ADNP – Activity dependent neuroprotector homeobox in Gallus gallus [A0A8V0YNF3]

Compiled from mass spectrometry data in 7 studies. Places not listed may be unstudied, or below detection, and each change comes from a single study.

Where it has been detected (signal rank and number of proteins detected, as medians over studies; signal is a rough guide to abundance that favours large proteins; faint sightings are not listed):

• bursa of Fabricius (Gallus gallus with Reticuloendotheliosis virus) | rank 1800 of 5600 (1 study)
• DT40 cells | rank 2000 of 5100 (2 studies, 1700 to 2300)
• chondrogenic micromass culture | rank 2700 of 5900 (1 study)
• midbrain | rank 2700 of 5800 (1 study)
• brain | rank 3000 of 6300 (1 study)

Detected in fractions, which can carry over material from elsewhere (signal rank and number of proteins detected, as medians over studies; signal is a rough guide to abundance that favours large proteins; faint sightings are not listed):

• DT40 cells, chromatin | rank 1100 of 4200 (1 study)

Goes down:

• chondrogenic micromass cultures from chicken embryonic limb bud chondroprogenitor cells | day 15 vs day 1 of chondrogenic culture | 9.1-fold (n=3)

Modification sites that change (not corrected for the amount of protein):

• S1127+S1129 phosphorylation (E1C3L1): chicken embryos (blastoderm) | 4 h incubation at 37.8 °C vs diapause | 2.8-fold higher (n=3)